## CAAP1 – Caspase activity and apoptosis inhibitor 1, Gallus gallus

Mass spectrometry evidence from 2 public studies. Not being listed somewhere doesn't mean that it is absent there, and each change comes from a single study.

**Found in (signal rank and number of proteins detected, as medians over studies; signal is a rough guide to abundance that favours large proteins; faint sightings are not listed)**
DT40 cells | no. 4200 of 6100 (1 study)

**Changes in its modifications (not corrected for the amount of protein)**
S250 phosphorylation (E1BSD0): chicken embryos (blastoderm) | diapause (cold storage at 16 °C for about a week) vs fresh | 1.6× lower (n=3)
S250 phosphorylation (E1BSD0): chicken embryos (blastoderm) | 4 h incubation at 37.8 °C vs diapause | 1.7× higher (n=3)